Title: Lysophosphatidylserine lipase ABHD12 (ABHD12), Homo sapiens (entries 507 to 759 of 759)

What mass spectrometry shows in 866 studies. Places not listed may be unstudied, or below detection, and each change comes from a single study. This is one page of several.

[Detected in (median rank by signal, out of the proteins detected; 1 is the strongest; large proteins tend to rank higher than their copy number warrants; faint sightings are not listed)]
- Jurkat cells	rank 3900 of 7500 (9 studies, middle half 3300 to 4200)
- cervical squamous cell carcinoma cells	rank 3600 of 6300 (1 study)
- HCT116 cells	rank 3800 of 6700 (13 studies, middle half 3600 to 4300)
- H1299 cells	rank 4000 of 7500 (2 studies, 3400 to 4500)
- bone marrow plasma cells	rank 3500 of 5900 (1 study)
- OCI-Ly1 cells	rank 4100 of 7900 (1 study)
- CD8+ CAR-T cells	rank 3700 of 6400 (1 study)
- esophagus	rank 3500 of 5800 (3 studies, 1300 to 3700)
- U-87 MG cells	rank 4100 of 7900 (2 studies, 4000 to 4300)
- coronary artery endothelial cells	rank 3200 of 4800 (1 study)
- RS4;11 cells	rank 3600 of 5800 (1 study)
- NB4 cells	rank 3600 of 6000 (1 study)
- VL-17A cells	rank 3700 of 6100 (1 study)
- iPSC-derived cortical neurons	rank 3500 of 5500 (2 studies, 2600 to 4300)
- brain organoids (Homo sapiens with Oropouche virus)	rank 3400 of 5200 (1 study)
- MD55A3 cells	rank 4100 of 7700 (1 study)
- JJN-3 cells	rank 4400 of 8400 (1 study)
- vertebra	rank 3600 of 5700 (1 study)
- HAP1 cells	rank 4000 of 7100 (9 studies, middle half 3300 to 4300)
- luminal progenitor cells	rank 3700 of 5800 (1 study)
- U1 cells (Homo sapiens with Human immunodeficiency virus 1)	rank 3900 of 6400 (1 study)
- AMO-1 cells	rank 3500 of 5300 (1 study)
- fibroblasts (Homo sapiens with human cytomegalovirus)	rank 3900 of 6600 (1 study)
- NCI-H2030 cells	rank 3800 of 6200 (1 study)
- BJ-5ta cells	rank 3900 of 6400 (1 study)
- TEX cells	rank 4000 of 6800 (1 study)
- IGROV1 cells	rank 3500 of 5200 (1 study)
- skull	rank 3500 of 5100 (1 study)
- GP2d cells	rank 3800 of 6200 (1 study)
- cultured breast cell line	rank 4100 of 6900 (1 study)
- DU145 cells	rank 3900 of 6200 (2 studies, 3800 to 3900)
- SK-MEL-147 cells	rank 4400 of 8000 (1 study)
- H460 cells	rank 4000 of 6500 (1 study)
- HEK293 Flp-In cells	rank 4600 of 8400 (1 study)
- stem cell-derived cerebral organoids	rank 3800 of 5600 (1 study)
- umbilical vein endothelial cells	rank 4000 of 6200 (2 studies, 3800 to 4200)
- K562 cells	rank 4400 of 7500 (11 studies, middle half 3100 to 4600)
- kidney tubulointerstitium	rank 4200 of 6800 (1 study)
- LNCaP AI cells	rank 4200 of 6700 (1 study)
- SEM cells	rank 4600 of 8100 (1 study)
- iPSC-derived retinal pigment epithelium	rank 4500 of 7600 (1 study)
- urothelial cells	rank 4500 of 7500 (1 study)
- urothelial cells (Homo sapiens with BK polyomavirus)	rank 4600 of 7500 (1 study)
- KBM-7 cells	rank 4600 of 7500 (1 study)
- liver spheroids	rank 4100 of 5900 (1 study)
- NALM-6 cells	rank 4800 of 8100 (1 study)
- lymphoma cell lines	rank 5100 of 9100 (1 study)
- Ramos cells	rank 4400 of 6600 (1 study)
- hippocampal graft (Homo sapiens with Mus musculus)	rank 4800 of 7600 (1 study)
- retinal pigment epithelium	rank 4600 of 7100 (1 study)
- tumor	rank 4300 of 6200 (1 study)
- MFM223 and MDA-MB-231 cells	rank 4600 of 6900 (1 study)
- T-ALL cells	rank 4900 of 7500 (1 study)
- DAOY cells	rank 4800 of 7000 (1 study)
- mammary xenograft tumor (Homo sapiens with Mus musculus)	rank 5300 of 8300 (1 study)
- NCI-H929 cells	rank 5400 of 8500 (1 study)

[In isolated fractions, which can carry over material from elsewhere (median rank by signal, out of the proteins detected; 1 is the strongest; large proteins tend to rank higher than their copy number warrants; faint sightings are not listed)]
- HEK293T cells, REEP5-positive ER membrane vesicles	rank 300 of 3700 (1 study)
- Caco-2 cells, membranes	rank 290 of 2600 (1 study)
- monocyte-derived macrophages, cell surface	rank 190 of 890 (1 study)
- SK-BR-3 cells, membranes	rank 320 of 2500 (1 study)
- brain white matter, myelin	rank 520 of 4600 (1 study)
- A549 cells, early endosomes (Homo sapiens with Influenza A virus)	rank 740 of 7400 (1 study)
- metastatic melanoma tissue, extracellular vesicles	rank 680 of 6000 (1 study)
- SK-N-BE(2)-C cells, plasma membrane	rank 670 of 4900 (1 study)
- THP-1 macrophages, lipid droplets	rank 380 of 1600 (1 study)
- NB-EBC1 cells, plasma membrane	rank 720 of 5000 (1 study)
- PNT2 cells, membranes	rank 560 of 3000 (1 study)
- glioblastoma cells, mitochondria-associated membranes	rank 920 of 7500 (1 study)
- pancreatic stellate cells, cell surface	rank 460 of 1800 (1 study)
- IMR-90 cells, insoluble fraction	rank 940 of 7300 (1 study)
- Kelly cells, plasma membrane	rank 680 of 3400 (1 study)
- myoblasts, membranes	rank 640 of 3000 (1 study)
- HEK293T cells, SEC61b-positive ER membrane vesicles	rank 510 of 1700 (1 study)
- retinal pigment epithelium, mitochondria-enriched fraction	rank 820 of 4100 (1 study)
- RPMI 8226 cells, cell surface	rank 690 of 2900 (2 studies, 400 to 980)
- retina, RIPA buffer extract	rank 880 of 4600 (1 study)
- ARPE-19 cells, late endosomes	rank 660 of 2400 (1 study)
- A549 cells, late endosomes (Homo sapiens with Influenza A virus)	rank 1200 of 7200 (1 study)
- lung adenocarcinoma cell lines, membranes	rank 640 of 2200 (1 study)
- angular gyrus, Sarkosyl-soluble fraction	rank 910 of 4000 (1 study)
- NCI-H358 cells in decellularized lung scaffold, extracellular matrix extract (Homo sapiens with Rattus norvegicus)	rank 810 of 3000 (1 study)
- induced pluripotent stem cells, mitochondria-enriched membranes	rank 870 of 3300 (1 study)
- MDA-MB-231 cells, membranes	rank 1000 of 4300 (1 study)
- K562 cells, mitochondria	rank 890 of 3100 (1 study)
- NLF cells, plasma membrane	rank 1100 of 4300 (1 study)
- NBL-S cells, plasma membrane	rank 1100 of 4800 (1 study)
- fibroblasts, organelles	rank 1400 of 6700 (1 study)
- SH-SY5Y cells, plasma membrane	rank 1200 of 4600 (1 study)
- IMR-90 cells, soluble fraction	rank 1500 of 7100 (1 study)
- PC-3 cells, membranes	rank 1200 of 4600 (1 study)
- HCT116 cells, nucleus	rank 1200 of 4700 (1 study)
- fibroblasts, organelles (Homo sapiens with Murine respirovirus)	rank 1500 of 6700 (1 study)
- neuroblastoma xenograft, plasma membrane	rank 1200 of 4300 (1 study)
- IMR-5 cells, plasma membrane	rank 1300 of 4500 (1 study)
- spinal cord, synaptoneurosomes	rank 1500 of 5500 (1 study)
- fibroblasts, nucleus (Homo sapiens with Murine respirovirus)	rank 1800 of 6600 (1 study)
- fibroblasts, nucleus	rank 1800 of 6600 (1 study)
- engineered vascular tissue, soluble extract	rank 2000 of 8100 (1 study)
- HEK293T cells, microsomes	rank 1900 of 6400 (1 study)

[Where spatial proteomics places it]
- endoplasmic reticulum	MRC-5 cells, fibroblasts, HFFF2 cells, U2OS cells, liver, HEK293 cells, SGBS adipocytes, CFBE41o- cells, A549 cells

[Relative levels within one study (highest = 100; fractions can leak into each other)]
- biliary tract cancer cell lines 100, central nervous system cancer cell lines 44, urinary tract cancer cells 42, kidney cancer cell lines 38, down to haematopoietic and lymphoid cancer cell lines 18
- hCMEC/D3 cells crude membranes 100, hCMEC/D3 cells plasma membrane 75, HBMEC/ciB cells crude membranes 51, HBMEC/ciB cells plasma membrane 27
- HCC1569 cells 100, SK-BR-3 cells 97, MCF7 cells 71, HCC70 cells 66, down to HCC1954 cells 41
- SUM185PE cells 100, MDA-MB-453 cells 35, HCC1937 cells 33, MDA-MB-231 cells 32, down to HCC1599 cells 26
- Kupffer cells 100, hepatic stellate cells 57, liver sinusoidal endothelial cells 33, hepatocytes 10
- HT-29 cells 100, induced pluripotent stem cells 82, RKO cells 33
- SUP-B15 cells cell surface 100, BV-173 cells cell surface 46, TOM-1 cells cell surface 34, RS4;11 cells cell surface 21, down to SEM cells cell surface 19
- MOLM-13 cells 100, PL-21 cells 84, ME-1 cells 65, SKM-1 cells 56, down to SET-2 cells 15
- SK-MEL-3 cells 100, SH-4 cells 58, RPMI-7951 cells 41, G-361 cells 26, down to A375 cells 14
- Kasumi-10 cells 100, TALL-104 cells 99, COG-LL-394h cells 93, DND-41 cells 82, down to MN-60 cells 34
- TT cells 100, SU.86.86 cells 41, COR-L24 cells 40, KYSE-270 cells 14
- fractions of trophectoderm stem cells: nanovesicles 100, whole 29, extracellular vesicles 25
- CAL-33 cells 100, SK-N-AS cells 95, Jurkat cells 56, HEK293T cells 40
- RPE1 cells 100, U2OS cells 72, HEK293T cells 39, HCT116 cells 36
- HuH-6 cells 100, Huh7 cells 56, SNU-387 cells 53, HLF cells 48, down to HuH-1 cells 31
- MCF7 cells 100, SK-MEL-2 cells 71, NCI-H1975 cells 56, LPS141 cells 52, down to K562 cells 28
- AsPC-1 cells 100, HPAC cells 99, Panc 10.05 cells 59, PANC-1 cells 56, down to MIA PaCa-2 cells 50
- GAMG cells 100, A549 cells 21, HepG2 cells 18, Jurkat cells 16, down to K562 cells 2
- Huh-6 cells 100, Huh7 cells 56, SNU-387 cells 53, HLF cells 48, down to PH5CM-LTb1 cells 25
- GIN31 cells 100, astrocytes 73, GIN8 cells 55, GIN28 cells 41
- GIN31 cells membranes 100, GIN28 cells membranes 35, GIN8 cells membranes 34, astrocytes membranes 31
- fractions of neural stem cells: nucleus 100, whole 75, cytosol 47
- NOMO-1 cells 100, K562 cells 80, MOLM-16 cells 27
- fractions of HEK293T cells: REEP5-positive ER membrane vesicles 100, microsomes 10, whole 4
- fractions of HEK293T cells: SEC61b-positive ER membrane vesicles 100, microsomes 16, whole 6
- fractions of MDA-MB-231 cells: motile vesicles 100, large extracellular vesicles 74, blebbisomes 67, small extracellular vesicles 10

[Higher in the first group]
- 6 Gy irradiation (48 h) vs untreated, in PBRM1 knockout cells, in human 1BR3-hTERT immortalized fibroblasts: 1.3x (n=2)
- EBV infection (7 days) vs uninfected, in primary B cells isolated from human peripheral blood and cultured: 1.4x (n=3)
- EBV infection (14 days) vs uninfected, in primary B cells isolated from human peripheral blood and cultured: 2x (n=3)
- EBV infection (28 days) vs uninfected, in primary B cells isolated from human peripheral blood and cultured: 2.4x (n=3)
- triple-negative breast tumor vs matched adjacent non-tumor tissue, in surgically resected breast tissue from patients with triple-negative breast cancer: 2.1x (n=9)
- BT-549 triple-negative breast cancer cells vs non-tumorigenic MCF-10A cells, in human BT-549 breast cancer cells vs human MCF-10A breast epithelial cells: 4.9x (n=9)
- primary colorectal cancer tumour vs normal colon tissue, in formalin-fixed paraffin-embedded tissue from colorectal cancer patients: 1.9x (n=16)
- rosiglitazone vs solvent control, in adipocytes differentiated in culture from stromal vascular fraction cells of human subcutaneous adipose tissue: 1.5x (n=7)
- YRDC knockdown vs control knockdown, both in high threonine medium, in human GSC456 glioblastoma stem cells: 1.3x (n=4)
- gefitinib-resistant HCC827/GR vs parental HCC827, in human HCC827 lung adenocarcinoma cells: 1.8x (n=3)
- MRPS27 knockout vs wild type, in human HEK293 cells: 1.8x (n=4)
- MG132 vs DMSO in complete medium, in human HEK293T cells: 1.6x (n=4)
- day 20 of HC3X differentiation vs day 0 undifferentiated, in human induced pluripotent stem cells undergoing hepatogenic differentiation: 2.8x (n=4)
- PSTK knockout vs wild type, both treated with BSO, in human HT-1080 cells: 1.5x (n=5)
- ionizing radiation-induced senescence vs proliferating cells, in human hTERT RPE-1 retinal pigment epithelial cells: 1.6x (n=4)
- MERS-CoV infection (24 h) vs mock, in human Huh7 hepatoma cells: 1.6x (n=3)
- day 12 vs day 0 of neuronal differentiation, in H9 human embryonic stem cells differentiating into induced neurons by NGN2 induction: 1.4x (n=2)
- 9 days of differentiation vs undifferentiated iPSCs, in human iPSC-derived NGN2-induced glial-free excitatory neurons (igNeurons) differentiated from iPSCs: 1.5x (n=3)
- JC polyomavirus infection (day 14) vs mock infection, in small extracellular vesicles from the supernatant of human iPSC-derived astrocytes: 1.6x (n=4)
- JC polyomavirus infection (day 21) vs mock infection, in small extracellular vesicles from the supernatant of human iPSC-derived astrocytes: 1.7x (n=4)
- day 17 of differentiation vs day 0, in human induced pluripotent stem cells differentiated into keratinocytes in culture: 2.1x (n=5)
- day 14 of neuronal differentiation vs undifferentiated iPSCs, in human KOLF2.1J iPSCs differentiated into neurons in culture: 1.8x (n=5)
- day 4 of differentiation vs day 0 iPSCs, in human Ff-I01 iPSCs differentiated into hepatocyte-like cells in 2D culture: 2.5x (n=2)
- day 7 of differentiation vs day 0 iPSCs, in human Ff-I01 iPSCs differentiated into hepatocyte-like cells in 2D culture: 2.5x (n=3)
- day 9 of differentiation vs day 0 iPSCs, in human Ff-I01 iPSCs differentiated into hepatocyte-like cells in 2D culture: 2.1x (n=3)
- day 11 of differentiation vs day 0 iPSCs, in human Ff-I01 iPSCs differentiated into hepatocyte-like cells in 2D culture: 2.5x (n=3); this study has 3 more such comparisons
- hepatocellular carcinoma tumor vs adjacent non-tumor tissue, in liver tissue from patients with hepatocellular carcinoma: 2.1x (n=124)
- hepatocellular carcinoma tumor vs matched adjacent non-tumor tissue, in liver tissue of hepatocellular carcinoma patients: 2.4x (n=8)
- hepatocellular carcinoma tumor vs adjacent non-tumorous liver, in immune cell-depleted cell pellets (tumor, hepatocyte and stromal cells) from liver tissue of patients with hepatocellular carcinoma: 1.7x (n=29)
- severe alcohol-related hepatitis vs healthy liver, in RIPA-soluble protein fraction of human liver tissue: 2.6x (n=11)
- MALAT1 knockdown vs negative control, in human LM3 hepatocellular carcinoma cells: quantified only in MALAT1 knockdown (n=3)
- 10 nM R1881 vs ethanol vehicle, in human LNCaP cells grown in charcoal-stripped serum medium: 2.6x (n=3)
- compound T (48 h) vs DMSO, in human LNCaP cells: 1.8x (n=3)
- day 15 of differentiation vs day 0, wild type, in human LUHMES cells differentiated towards neurons in culture: 1.8x (n=3)
- M1 macrophages vs monocytes, in monocyte-derived myeloid cells from healthy human blood donors vs monocytes from healthy human blood donors: 7.9x (n=3)
- M2 macrophages vs monocytes, in monocyte-derived myeloid cells from healthy human blood donors vs monocytes from healthy human blood donors: 7x (n=3)
- STARD7 shRNA knockdown vs control shRNA, in human MCF7 breast cancer cells: 1.8x (n=3)
- palbociclib (7 days) vs DMSO, in serum-containing medium, in human MDA-MB-231 breast cancer cells: 2.8x (n=2)
- palbociclib (7 days) vs DMSO, serum-free medium for the last 24 h, in human MDA-MB-231 breast cancer cells: 2.3x (n=3)
- MDA-MB-231 triple-negative breast cancer cells vs non-tumorigenic MCF-10A cells, in human MDA-MB-231 breast cancer cells vs human MCF-10A breast epithelial cells: 5.6x (n=9)
- Zika virus Pf13 (48 h) vs mock-infected, in human primary myoblasts from quadriceps muscle: quantified only in Pf13 48 h (n=3)
- RMC-7977 (168 h) vs DMSO, in human PANC-1 pancreatic cancer cells: 2.3x (n=3)
- 5 uM brequinar (24 h) vs DMSO, in human PaTu-8902 pancreatic cancer cells: 1.3x (n=3)
- 500 nM brequinar (7 days) vs DMSO, in human PaTu-8902 pancreatic cancer cells: 1.6x (n=3)
- 5 uM brequinar (7 days) vs DMSO, in human PaTu-8902 pancreatic cancer cells: 1.6x (n=3)
- 5 uM brequinar (24 h) vs DMSO, in human PaTu-8988T pancreatic cancer cells: 1.5x (n=3)
- doxycycline-induced EWSR1-FLI1 knockdown vs untreated, in human RD-ES Ewing sarcoma cells with doxycycline-inducible EWSR1-FLI1 shRNA: 1.5x (n=3)
- day 8 vs day 0 of neuronal induction, 2D culture, in human ReNcell neural stem cells differentiated into neurons: 1.5x (n=2)
- day 18 vs day 0 of neuronal induction, 2D culture, in human ReNcell neural stem cells differentiated into neurons: 2.1x (n=2)
- day 8 vs day 0 of neuronal induction, 3D culture, in human ReNcell neural stem cells differentiated into neurons: 1.3x (n=2)
- day 18 vs day 0 of neuronal induction, 3D culture, in human ReNcell neural stem cells differentiated into neurons: 1.7x (n=2)
- palbociclib alone (enlarged) vs palbociclib plus Torin1 for 6 days, in human RPE1 cells arrested in G1 with palbociclib: 1.8x (n=3)
- enlarged cells vs contact-inhibited cells, both in palbociclib for 6 days, in human RPE1 cells arrested in G1 with palbociclib: 1.4x (n=3)
- FT671 vs DMSO, undifferentiated, in human SH-SY5Y neuroblastoma cells: 2x (n=3)
- differentiation for 10 days vs undifferentiated, wild type, in human SH-SY5Y neuroblastoma cells: 1.7x (n=3)
- FB23-2 (8 µM, 24 h) vs DMSO, in patient-derived SU-DIPGXIII diffuse midline glioma cells: 1.6x (n=3)
- MZ1-resistant vs parental, in human SUM159 breast cancer cells: 1.5x (n=4)
- 40 nM bis-HTE-dd-cGAMP for 18 h vs untreated, in human THP-1 monocytic cells: 2.1x (n=4)
- LPS + IFNγ (48 h) vs PBS control, in PMA-differentiated human THP-1 macrophages: 2.3x (n=4)
- PMA-differentiated M0 macrophages vs undifferentiated THP-1 monocytes, in PMA-differentiated human THP-1 macrophages vs human THP-1 cells: 2.7x (n=3)
- temozolomide for 6 days vs untreated, in human U251 glioblastoma cells under continuous temozolomide treatment: 1.7x (n=5)
- DON vs untreated, in human U937 promonocytic cells: 1.8x (n=3)
- DON plus prostratin vs untreated, in human U937 promonocytic cells: 1.7x (n=3)
- aging vs control, in human WI-38 fibroblast cells: 1.6x

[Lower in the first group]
- dBET6-resistant vs parental, in human A1847 ovarian cancer cells: 2.1x (n=4)
- thalidomide-degrader-resistant vs parental, in human A1847 ovarian cancer cells: 2x (n=4)
- Plasmax vs DMEM culture medium, in human CRL-1620 brain cancer cells: quantified only in DMEM (n=3)
- Plasmax vs EMEM culture medium, in human CRL-1620 brain cancer cells: quantified only in EMEM (n=3)
- neoplastic parenchyma vs histologically healthy acinar parenchyma, in microdissected parenchymal regions of pancreas from pancreatic ductal adenocarcinoma patients: 1.7x (n=9)
- HNF4A DNA-binding domain deletion vs wild type, at day 16, in immature hepatocytes (day 16 of differentiation) derived from human embryonic stem cells: 2.6x (n=4)
- passage 0 vs day 17 of differentiation, in human induced pluripotent stem cells differentiated into keratinocytes in culture: 2.9x (n=5)
- RNF19B activation vs non-targeting control, both after CTL019 CAR-T cells, in human JeKo-1 mantle cell lymphoma cells with CRISPR activation: 2.3x (n=3)
- chronic BRAF-inhibitor resistant vs parental, both DMSO-treated, in human K029A melanoma cells: 2.7x (n=3)
- day 34 vs day 22 of differentiation, in kidney organoids differentiated from human induced pluripotent stem cells: 2.1x (n=3)
- FGF2 (24 h) vs control, in human MCF-7 breast cancer cells: 1.7x (n=3)
- FGF4 (24 h) vs control, in human MCF-7 breast cancer cells: 1.5x (n=3)
- M1 polarization (LPS + IFN-gamma) vs M2 polarization (IL-4 + IL-13), in in vitro polarized macrophages derived from blood monocytes of healthy donors: 2.7x (n=3)
- CAF-induced MDSC vs immature dendritic cells, in monocyte-derived myeloid cells from healthy human blood donors: 1.8x (n=3)
- day 10 vs day 1 of differentiation, without IGF1, in primary human myotubes differentiated in culture from skeletal muscle myoblasts in serum-free medium: 2.2x (n=4)
- day 10 vs day 1 of differentiation, with IGF1, in primary human myotubes differentiated in culture from skeletal muscle myoblasts in serum-free medium: 2.1x (n=4)
- STAU1 knockdown vs control, in human RD embryonal rhabdomyosarcoma cells: 4.1x (n=3)
- 10-fold excess cysteine vs complete medium (24 h), in human SKBR3 cells: 1.6x (n=3)
- 500 nM decitabine vs untreated, in human SKOV3-IP1 ovarian cancer cells: 2.1x (n=3)
- periprosthetic joint infection vs non-infectious arthroplasty failure, in sonicate fluid from arthroplasty components removed at revision surgery from people: 3.3x (n=24)
- 8 days vs 0 min of differentiation, in human pluripotent stem cells differentiating into cerebral organoids: 1.3x (n=4)

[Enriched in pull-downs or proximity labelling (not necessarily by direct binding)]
- HA-EDEM2 pull-down vs empty vector pull-down, in anti-HA pull-downs from human A375 melanoma cells: 6x (n=3)
- HA-SARS-CoV-2 ORF3 pull-down vs control pull-down, in anti-HA pull-downs from human A549 cells expressing HA-tagged viral proteins: 3.2x (n=4)
- calnexin-HA pull-down vs untagged-cell pull-down, mock-infected, in anti-HA pull-downs of ER-enriched post-mitochondrial fractions from human A549 cells: 4.8x (n=6)
- FLAG-PLIN5 pull-down vs FLAG-β-Gal pull-down, in anti-FLAG pull-downs from human AC16 cardiomyocytes: 33x (n=3)
- FLAG-PLIN5(Δ461-463) pull-down vs FLAG-β-Gal pull-down, in anti-FLAG pull-downs from human AC16 cardiomyocytes: 13x (n=3)
- x-alk-IAA probe with UV vs without UV, in neutravidin pull-downs of clicked probe-labeled proteins from human epithelial cancer cells: 3.3x (n=4)
- x-alk-TA probe with UV vs without UV, in neutravidin pull-downs of clicked probe-labeled proteins from human epithelial cancer cells: 3.5x (n=4)
- GFP-METTL9 pull-down vs GFP alone, in GFP-Trap pull-downs from human HEK-293 T-REx Flp-In cells: quantified only in GFP-METTL9 (n=3)
- INTS13 C-terminal deletion pull-down vs GFP control, EGF stimulation, in tandem affinity purifications from human HEK Flp-In cells: quantified only in INTS13 EGF (n=4)
- SLC6A8 wild-type pull-down vs GFP alone, in Strep-Tactin pull-downs from human HEK293 Jump-In cells expressing Strep-HA tagged bait: 28x (n=2)
- GlcNAz labeling vs no GlcNAz, in GlcNAz click-chemistry pull-downs from human HEK293T cells: 5.2x (n=3)
- FAM134B BiCAP pull-down vs control vector pull-down, in anti-GFP BiCAP pull-downs from human HEK293T cells co-expressing V1 and V2 constructs: 2.3x (n=3)
- EMC1-myc (Bpa variants) pull-down vs empty vector control, in anti-myc pull-downs from human HEK293T cells: 6.6x (n=4)
- TurboID-TMEM120A vs TurboID-NES, in streptavidin pull-downs from ER membrane fractions of human HEK293T cells treated with oleic acid: 5.5x (n=3)
- mEGFP-SEC22B pull-down vs mEGFP alone pull-down, in GFP-Trap pull-downs from lentivirally transduced human HUVECs: 39x (n=3)
- probe 5a (2 µM, 1 h) vs DMSO, in probe-labelled proteins enriched by NeutrAvidin pull-down from human Jurkat cells: 3.7x (n=3)
- HA-FLAG-CCNF pull-down vs HA-FLAG-TBC1D7 pull-down, in anti-HA pull-downs from human SH-SY5Y cells stably expressing HA-FLAG-tagged proteins: quantified only in CCNF bait (n=3)
- probe 2 vs Navtemadlin alone without probe, in streptavidin-enriched proteins from human SJSA-1 cells photo-crosslinked with clickable probes: quantified only in Probe 2 (n=4)
- OB-b3 probe vs parent compound OB-b alone, in streptavidin-type (NeutrAvidin) enrichment of probe-labelled proteins from human SJSA-1 cells: quantified only in probe (n=4)
- probe PP-2 vs parent compound without probe, in biotin-neutravidin enrichments of photo-crosslinked, clicked proteins from human SJSA-1 osteosarcoma cells: quantified only in probe (n=4)

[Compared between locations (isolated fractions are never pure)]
- late vs early endosomes, infected without amphotericin B, in Homo sapiens A549 cells: 1.6x lower (n=3)
- density fraction 4 (endo-lysosomal-enriched EVs) vs fraction 1 (plasma membrane-enriched EVs), in extracellular vesicles isolated by density gradient from postmortem brain tissue of individuals with Alzheimer's disease: 2.5x higher (n=8)
- density fraction 7 (mitochondria-enriched EVs) vs fraction 4 (endo-lysosomal-enriched EVs), in extracellular vesicles isolated by density gradient from postmortem brain tissue of individuals with Alzheimer's disease: 1.8x higher (n=8)
- density fraction 8 vs fraction 1, in extracellular vesicles isolated by density gradient from postmortem brain tissue of individuals with Alzheimer's disease: 3.4x higher (n=5)
- milk fat globule membrane fraction vs intact milk fat globules, in washed milk fat globules from human breast milk: 5.2x higher (n=12)
- immune-enriched vs tumor-enriched cellular neighborhood, in archival FFPE triple-negative breast cancer tissue, laser-microdissected cellular neighborhoods: 5.7x higher (n=4)
- cancer-associated fibroblasts vs cancer cell lines, in Homo sapiens: 2.6x higher (n=3)
- membrane/organelle fraction vs cytosol, resting cells, in Homo sapiens CD4+ T cells: 4.6x higher (n=3)
- plasma membrane vs crude membrane in HBMEC/ciB cells, in Homo sapiens HBMEC/ciB cells: 1.9x lower (n=3)
- HBMEC/ciB vs hCMEC/D3 plasma membrane, in Homo sapiens plasma membrane: 2.7x lower (n=3)
- immortalized HCMEC/D3 cells vs primary HBMVEC, in Homo sapiens: 1.8x higher (n=3)
- microsomes vs cell lysate, in human HEK293T cells expressing cleavable epitope-tagged REEP5: 2.1x higher (n=3)
- microsomes vs cell lysate, in human HEK293T cells expressing cleavable epitope-tagged SEC61b: 2.3x higher (n=3)
- hepatic stellate cells vs hepatocytes, in Homo sapiens: 4.8x higher (n=3)
- HUVECs vs iPSCs, in Homo sapiens: 2x lower (n=3)
- hiPS cells vs HEK293 cells, both carrying inducible KRAB-dCas9, in Homo sapiens: 10x higher (n=3)
- KURAMOCHI vs OVSAHO cells, in Homo sapiens: 1.6x lower (n=6)
- MoVes vs small EVs, in extracellular vesicles from human MDA-MB-231 breast cancer cells: 11x higher (n=3)
- nucleus vs cytosol, in human neural stem cells: 2.1x higher (n=4)
- PC3 vs 22RV1 cells, both vehicle controls in full medium, in Homo sapiens: 2.6x lower (n=2)
- RKO cells vs iPSCs, in Homo sapiens: 2.5x lower (n=3)
- extruded nanovesicles vs whole cell lysate, in Homo sapiens trophectoderm stem cells: 3.2x higher (n=5)